## OXR1 Oxidation resistance protein 1, Saccharomyces cerevisiae [Q08952]

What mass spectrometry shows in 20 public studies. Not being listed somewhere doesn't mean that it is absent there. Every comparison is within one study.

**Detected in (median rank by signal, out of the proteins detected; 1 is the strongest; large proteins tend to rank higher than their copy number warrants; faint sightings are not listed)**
  cultured cells — rank 2400 of 4100 (17 studies, middle half 2000 to 2700)

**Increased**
  tunicamycin (4 h) vs untreated, in wild-type Saccharomyces cerevisiae cells grown in SCD medium: 2.9x (n=4)
  rpn4 deletion vs wild type, both untreated, in wild-type Saccharomyces cerevisiae cells grown in SCD medium: 2.5x (n=4)
  tunicamycin (4 h) vs untreated, in rpn4 deletion cells, in wild-type Saccharomyces cerevisiae cells grown in SCD medium: 1.8x (n=4)
  37 °C for 30 min vs 25 °C, in soluble fraction of Saccharomyces cerevisiae cultures: 3x (n=6)
  37 °C for 30 min then recovery at 25 °C vs 25 °C, in soluble fraction of Saccharomyces cerevisiae cultures: 2.6x (n=3)
  42 °C for 30 min then recovery at 25 °C vs 25 °C, in soluble fraction of Saccharomyces cerevisiae cultures: 2.9x (n=3)

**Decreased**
  2 h recovery vs YPE growth, wild type, in Saccharomyces cerevisiae cells: 1.5x (n=3)

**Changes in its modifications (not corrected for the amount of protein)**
  S178 phosphorylation (Q08952): 8 days of starvation vs exponential growth, both untreated, in Saccharomyces cerevisiae cells grown in SD medium: quantified only in day 8 untreated (n=3)